# Neurospora crassa vma-13 V-type proton ATPase subunit H

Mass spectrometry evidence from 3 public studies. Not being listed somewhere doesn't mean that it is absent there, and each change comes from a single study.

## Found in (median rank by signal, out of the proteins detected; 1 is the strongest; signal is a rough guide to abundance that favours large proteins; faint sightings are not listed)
* conidia  no. 410 of 3600 (1 study)
* mycelium  no. 660 of 3600 (1 study)
* cultured cells  no. 930 of 3200 (2 studies, 770 to 1100)